## Gallus gallus Elongator complex protein 1 (IKBKAP)

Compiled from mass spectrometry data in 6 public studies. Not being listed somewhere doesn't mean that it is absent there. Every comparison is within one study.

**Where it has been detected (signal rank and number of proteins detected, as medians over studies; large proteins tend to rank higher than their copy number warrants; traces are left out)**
bursa of Fabricius (Gallus gallus with Reticuloendotheliosis virus) — #1200 of 5600 (1 study)
DT40 cells — #1500 of 5100 (2 studies, 1200 to 1900)
chondrogenic micromass culture — #2500 of 5900 (1 study)
brain — #2900 of 6300 (1 study)
midbrain — #3100 of 5800 (1 study)

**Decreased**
day 15 vs day 1 of chondrogenic culture — chondrogenic micromass cultures from chicken embryonic limb bud chondroprogenitor cells — 2.2-fold (n=3)
day 6 vs day 1 of chondrogenic culture — chondrogenic micromass cultures from chicken embryonic limb bud chondroprogenitor cells — 1.6-fold (n=3)